Title: 3-Hydroxyhexanoic acid

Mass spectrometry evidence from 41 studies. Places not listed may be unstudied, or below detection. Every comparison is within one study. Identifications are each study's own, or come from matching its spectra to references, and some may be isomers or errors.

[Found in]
blood plasma (Homo sapiens) | 11 studies
blood serum (Homo sapiens) | 4 studies
feces (Homo sapiens) | 3 studies
blood plasma (Mus musculus) | 3 studies
skeletal muscle (Bos taurus) | 2 studies
urine (Homo sapiens) | 2 studies
blood serum (Mus musculus) | 2 studies
cecal contents (Mus musculus) | 2 studies
right ventricle (Rattus norvegicus) | 2 studies
feces (microbial community with Homo sapiens) | 2 studies
edible part (Allium cepa) | 1 study
edible part (Beta vulgaris) | 1 study
MDCK cells (Canis lupus familiaris) | 1 study
edible part (Capsicum annuum) | 1 study
head (Drosophila melanogaster) | 1 study
edible part (Fragaria x ananassa) | 1 study
blood serum (Homo sapiens with Plasmodium falciparum) | 1 study
thyroid (Homo sapiens) | 1 study
cerebrospinal fluid (Homo sapiens) | 1 study
IMR-90 cells (Homo sapiens) | 1 study
edible part (Lactuca sativa) | 1 study
blood plasma (Mus musculus with Plasmodium chabaudi) | 1 study
cecum (Mus musculus with Escherichia coli) | 1 study
cecum (Mus musculus) | 1 study
heart (Mus musculus) | 1 study
colon mucosa (Mus musculus) | 1 study
feces (Mus musculus) | 1 study
edible part (Musa acuminata) | 1 study
edible part (Ocimum basilicum) | 1 study
edible part (Olea europaea) | 1 study
edible part (Prunus persica) | 1 study
edible part (Pyrus communis) | 1 study
hippocampus (Rattus norvegicus) | 1 study
blood plasma (Rattus norvegicus) | 1 study
edible part (Solanum lycopersicum) | 1 study
edible part (Solanum tuberosum) | 1 study
edible part (Spinacia oleracea) | 1 study
edible part (Zea mays) | 1 study

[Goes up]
high-dose glucagon infusion 71 h vs before infusion [blood plasma of healthy adults with overweight or obesity]: 1.8-fold (n=10)
24 h after C. difficile challenge vs before challenge [cecal content of cefoperazone-treated adult C57BL/6 mice]: 5.5-fold (n=7)
30 h after C. difficile challenge vs before challenge [cecal content of cefoperazone-treated adult C57BL/6 mice]: 40-fold (n=7)
age 24 months vs birth [feces of infants and young children]: 3.5-fold (n=40)
Altered Schaedler Flora colonization vs germ-free [feces of adult C57BL/6 mice]: 2.7-fold (n=7)
specific-pathogen-free microbiota vs germ-free [feces of adult C57BL/6 mice]: 3.8-fold (n=6)
Hürthle cell tumor vs normal thyroid [oncocytic (Hürthle cell) thyroid tumor tissue from people vs normal thyroid tissue from people]: 3.4-fold (n=18)

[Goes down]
pasture-finished vs grain-finished [cooked pectoralis profundus muscle of Black Angus cattle]: 1.8-fold (n=17)